# N6-Acetyllysine

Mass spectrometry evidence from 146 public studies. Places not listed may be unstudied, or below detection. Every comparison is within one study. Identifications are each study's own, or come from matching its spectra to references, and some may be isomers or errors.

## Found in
blood plasma (Homo sapiens) — 17 studies
blood plasma (Mus musculus) — 11 studies
blood serum (Homo sapiens) — 8 studies
blood serum (Mus musculus) — 8 studies
liver (Mus musculus) — 8 studies
cecal contents (Mus musculus) — 7 studies
feces (Homo sapiens) — 6 studies
heart (Mus musculus) — 6 studies
urine (Homo sapiens) — 4 studies
feces (Mus musculus) — 4 studies
feces (microbial community with Homo sapiens) — 4 studies
liver (Homo sapiens) — 3 studies
cecum (Mus musculus) — 3 studies
skeletal muscle (Bos taurus) — 2 studies
lung (Mus musculus) — 2 studies
kidney (Mus musculus) — 2 studies
hippocampus (Mus musculus) — 2 studies
colon contents (Mus musculus) — 2 studies
frontal cortex (Mus musculus) — 2 studies
brain (Mus musculus) — 2 studies
gastrocnemius muscle (Mus musculus) — 2 studies
liver (Rattus norvegicus) — 2 studies
right ventricle (Rattus norvegicus) — 2 studies
blood plasma (Rattus norvegicus) — 2 studies
cultured cells (Saccharomyces cerevisiae) — 2 studies
edible part (Allium cepa) — 1 study
edible part (Allium sativum) — 1 study
cultured cells (Bacillus subtilis) — 1 study
edible part (Beta vulgaris) — 1 study
whole animal (Caenorhabditis elegans) — 1 study
MDCK cells (Canis lupus familiaris) — 1 study
blood plasma (Canis lupus familiaris) — 1 study
edible part (Capsicum annuum) — 1 study
edible part (Cicer arietinum) — 1 study
mother bulb (Corydalis yanhusuo) — 1 study
son bulb (Corydalis yanhusuo) — 1 study
embryo (Danio rerio) — 1 study
head (Drosophila melanogaster) — 1 study
cultured cells (Eggerthella lenta) — 1 study
fruit (Eriobotrya japonica) — 1 study
edible part (Fragaria x ananassa) — 1 study
cultured cells (Fragilariopsis cylindrus) — 1 study
cultured cells (Fusobacterium nucleatum) — 1 study
latex (Hevea brasiliensis) — 1 study
scalp (Homo sapiens) — 1 study
blood serum (Homo sapiens with Plasmodium falciparum) — 1 study
jejunum lumen (Homo sapiens) — 1 study
8988T cells (Homo sapiens) — 1 study
thyroid (Homo sapiens) — 1 study
fallopian tube epithelial cells (Homo sapiens) — 1 study
ovarian cancer cells (Homo sapiens) — 1 study
A549 cells (Homo sapiens) — 1 study
A549 cells (Homo sapiens with Rickettsia parkeri) — 1 study
esophagus (Homo sapiens) — 1 study
red blood cells (Homo sapiens) — 1 study
cerebrospinal fluid (Homo sapiens) — 1 study
primary tumor (Homo sapiens) — 1 study
metastatic tumor (Homo sapiens) — 1 study
U2OS cells (Homo sapiens) — 1 study
MDA-MB-231 cells (Homo sapiens) — 1 study
HEK293T cells (Homo sapiens) — 1 study
HEK293 cells (Homo sapiens) — 1 study
MIA PaCa-2 cells (Homo sapiens) — 1 study
vitreous humor (Homo sapiens) — 1 study
IMR-90 cells (Homo sapiens) — 1 study
clear cell renal cell carcinoma (Homo sapiens) — 1 study
kidney (Homo sapiens) — 1 study
143B cells (Homo sapiens) — 1 study
143B cells (Homo sapiens with Saccharomyces cerevisiae) — 1 study
edible part (Lactuca sativa) — 1 study
cecal contents (Mesocricetus auratus) — 1 study
hindbrain (Mus musculus) — 1 study
feces (Mus musculus with Bacteroides acidifaciens) — 1 study
feces (Mus musculus with Clostridia) — 1 study
feces (Mus musculus with Escherichia coli) — 1 study
cecal contents (Mus musculus with Clostridioides difficile) — 1 study
tumor interstitial fluid (Mus musculus) — 1 study
blood plasma (Mus musculus with Plasmodium chabaudi) — 1 study
hypothalamus (Mus musculus) — 1 study
medulla (Mus musculus) — 1 study
midbrain (Mus musculus) — 1 study
olfactory bulb (Mus musculus) — 1 study
pons (Mus musculus) — 1 study
thalamus (Mus musculus) — 1 study
basal ganglia (Mus musculus) — 1 study
cecum (Mus musculus with Escherichia coli) — 1 study
hematopoietic stem and progenitor cells (Mus musculus) — 1 study
tumor-infiltrating neutrophils (Mus musculus) — 1 study
cecum (Mus musculus with microbial community) — 1 study
Fh1fl/fl cells (Mus musculus) — 1 study
Fh1-/- cells (Mus musculus) — 1 study
CD8+ T cells (Mus musculus) — 1 study
retina (Mus musculus) — 1 study
cecal contents (Mus musculus with Eggerthella lenta) — 1 study
large intestine contents (Mus musculus with Eggerthella lenta) — 1 study
small intestine contents (Mus musculus) — 1 study
small intestine contents (Mus musculus with Eggerthella lenta) — 1 study
cultured kidney cells (Mus musculus) — 1 study
colon mucosa (Mus musculus) — 1 study
cortex (Mus musculus) — 1 study
stomach contents (Mus musculus) — 1 study
proximal small intestine contents (Mus musculus) — 1 study
mid small intestine contents (Mus musculus) — 1 study
distal small intestine contents (Mus musculus) — 1 study
urine (Mus musculus) — 1 study
extensor digitorum longus muscle (Mus musculus) — 1 study
soleus muscle (Mus musculus) — 1 study
CD4+ T cells (Mus musculus) — 1 study
astrocytes (Mus musculus) — 1 study
portal vein plasma (Mus musculus) — 1 study
cultured cells (Navicula pelliculosa) — 1 study
cultured cells (Navicula perminuta) — 1 study
cultured cells (Nitzschia lecointei) — 1 study
edible part (Ocimum basilicum) — 1 study
rumen fluid (Ovis aries) — 1 study
fruit (Phoenix dactylifera) — 1 study
cultured cells (Porphyromonas gingivalis) — 1 study
cultured cells (Prochlorococcus marinus) — 1 study
cultured cells (Prochlorococcus marinus with Prochlorococcus phage P-SSP7) — 1 study
hippocampus (Rattus norvegicus) — 1 study
cortex (Rattus norvegicus) — 1 study
hypothalamus (Rattus norvegicus) — 1 study
gastrocnemius muscle (Rattus norvegicus) — 1 study
heart (Rattus norvegicus) — 1 study
kidney (Rattus norvegicus) — 1 study
adrenal gland (Rattus norvegicus) — 1 study
colon (Rattus norvegicus) — 1 study
spleen (Rattus norvegicus) — 1 study
ovary (Rattus norvegicus) — 1 study
lung (Rattus norvegicus) — 1 study
small intestine (Rattus norvegicus) — 1 study
white adipose tissue (Rattus norvegicus) — 1 study
vena cava (Rattus norvegicus) — 1 study
blood serum (Rattus norvegicus) — 1 study
edible part (Solanum lycopersicum) — 1 study
edible part (Solanum tuberosum) — 1 study
edible part (Spinacia oleracea) — 1 study
cultured cells (Trypanosoma brucei brucei) — 1 study
cultured cells (Veillonella parvula) — 1 study
tadpole (Xenopus tropicalis) — 1 study
whole tadpole (Xenopus tropicalis) — 1 study
edible part (Zea mays) — 1 study
gut (microbial community with Mus musculus) — 1 study
small intestine contents (microbial community with Mus musculus) — 1 study
cecal contents (microbial community with Mus musculus) — 1 study
feces (microbial community with Mus musculus) — 1 study
small intestine lumen (microbial community with Homo sapiens) — 1 study
stool (microbial community with Homo sapiens) — 1 study
lake water (microbial community) — 1 study
coastal seawater (microbial community) — 1 study
open ocean seawater (microbial community) — 1 study
seawater (microbial community) — 1 study
sea ice (microbial community) — 1 study
surface seawater (microbial community) — 1 study
deep chlorophyll maximum (microbial community) — 1 study

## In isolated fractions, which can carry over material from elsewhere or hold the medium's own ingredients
culture medium (Mus musculus) — 2 studies
cultured cells, culture medium (Eggerthella lenta) — 1 study
HT-29 cells, culture medium (Homo sapiens) — 1 study
Caco-2 cells, culture medium (Homo sapiens) — 1 study
cardiac fibroblasts, culture medium (Homo sapiens) — 1 study
culture medium (Homo sapiens) — 1 study
heart interstitial fluid, interstitial fluid (Mus musculus) — 1 study
kidney interstitial fluid, interstitial fluid (Mus musculus) — 1 study
liver interstitial fluid, interstitial fluid (Mus musculus) — 1 study
lung interstitial fluid, interstitial fluid (Mus musculus) — 1 study
cultured cells, culture medium (Veillonella parvula) — 1 study

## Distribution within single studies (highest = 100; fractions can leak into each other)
Mus musculus: kidney 100, liver 48, lung 16, heart 4
Mus musculus: kidney interstitial fluid interstitial fluid 100, liver interstitial fluid interstitial fluid 51, lung interstitial fluid interstitial fluid 20, heart interstitial fluid interstitial fluid 6

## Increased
30 h after C. difficile challenge vs before challenge — cecal content of cefoperazone-treated adult C57BL/6 mice — 1.7× (n=7)
DSS colitis (1.5% DSS for 5 days) vs control — cecal contents of C57BL/6 mice — 3.7× (n=5)
restraint stress (collected 45 min later) vs naive — caecal contents of adult male conventional C57BL/6J mice — 1.7× (n=7)
14SM colonization vs germ-free, both on fiber-free diet — cecal contents of BALB/c mice colonized with a 14-member synthetic human gut microbiota vs cecal contents of germ-free BALB/c mice — 2.2× (n=4)
MIPS15 (1 µM, 5 h) vs DMSO — cultured bloodstream-form Trypanosoma brucei brucei strain 427 cells — 1.6× (n=4)
4 °C vs -1 °C, both at salinity 32 — axenic cultures of the sea-ice diatom Nitzschia lecointei — 2.9× (n=3)
4 °C vs -1 °C, both at salinity 41 — axenic cultures of the sea-ice diatom Nitzschia lecointei — 3.5× (n=3)
4 h methionine removal vs 0 h (methionine-supplemented) — met6 knockout Saccharomyces cerevisiae CEN.PK cells — 3.3× (n=3)
15 h methionine removal vs 0 h (methionine-supplemented) — met6 knockout Saccharomyces cerevisiae CEN.PK cells — 5.4× (n=3)
4 h after SAM withdrawal vs 0 h — SAM1 SAM2 double-knockout Saccharomyces cerevisiae cells (CEN.PK) — 2.4× (n=3)
6 h after SAM withdrawal vs 0 h — SAM1 SAM2 double-knockout Saccharomyces cerevisiae cells (CEN.PK) — 3.7× (n=3)
15 h after SAM withdrawal vs 0 h — SAM1 SAM2 double-knockout Saccharomyces cerevisiae cells (CEN.PK) — 4.7× (n=3)
0.15 mM MnCl2 for 60 min vs untreated, yqgC sodA deletion — Bacillus subtilis CU1065 cells grown in LB — 3.8× (n=3)
Escherichia coli colonization vs germ-free — feces of germ-free C57BL/6 mice — 2× (n=3)
specific pathogen free microbiota vs germ-free — feces of adult male C57BL/6 mice — 2.1× (n=6)
CHCHD10 S55L mutant vs wild type at 125 days — heart tissue of mice — 1.6× (n=6)
intermittent fasting vs ad libitum feeding, in wild-type mice — liver of adult mice — 1.6× (n=4)
high-fat diet with 1.5% BHA vs high-fat diet alone — liver of adult male and female C57BL/6J mice — 1.7× (n=14)
Fasnall (15 min) vs control — liver of adult female NSG mice — 1.6× (n=3)
hSPAR overexpression vs empty vector — human MDA-MB-231 breast cancer cells — 2.3× (n=3)
hSPAR-C overexpression vs empty vector — human MDA-MB-231 breast cancer cells — 1.6× (n=3)
maturity period vs expansion period — mother bulbs of field-grown Corydalis yanhusuo — 2× (n=3)
SC144 vs vehicle, both in monocrotaline rats — right ventricular free wall of adult male rats — 3.2× (n=10)

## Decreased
high-fat diet vs normal diet — blood plasma of C57BL/6 mice — 1.5× (n=5)
high-dose glucagon infusion 71 h vs before infusion — blood plasma of healthy adults with overweight or obesity — 1.5× (n=10)
high-dose glucagon vs placebo, both at 71 h of infusion — blood plasma of healthy adults with overweight or obesity — 1.5× (n=10)
high-fat diet vs chow diet — cardiac puncture plasma of male C57BL/6J mice — 1.6× (n=8)
offspring high-fat diet vs control diet, mothers on control diet — serum of adult male C57BL/6J mice — 1.5× (n=7)
streptomycin treatment vs untreated — cecal contents of adult C57BL/6 mice — 3.5× (n=4)
lactate plus nitrate vs lactate alone — Veillonella parvula cells grown anaerobically in SK medium — 3.4× (n=3)
exclusive enteral nutrition diet vs omnivore diet — stool of healthy adult volunteers — 1.8× (n=10)
monocrotaline with vehicle vs control — right ventricular free wall of adult male rats — 2.8× (n=10)
fasting for 4 hours vs fed ad libitum — whole Caenorhabditis elegans worms — 3.7× (n=3)

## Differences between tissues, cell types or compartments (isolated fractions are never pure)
cerebellum vs cerebral cortex, both 16 weeks old — Mus musculus — 2.5× higher (n=16)
kidney vs heart — Mus musculus — 18× higher (n=8)
kidney vs heart interstitial fluid — Mus musculus interstitial fluid — 12× higher (n=8)
liver vs heart — Mus musculus — 10× higher (n=8)
liver vs heart interstitial fluid — Mus musculus interstitial fluid — 5.4× higher (n=8)
lung vs heart — Mus musculus — 4× higher (n=7)
lung vs heart interstitial fluid — Mus musculus interstitial fluid — 4× higher (n=8)
son bulb vs mother bulb, expansion period — Corydalis yanhusuo — 2.2× higher (n=3)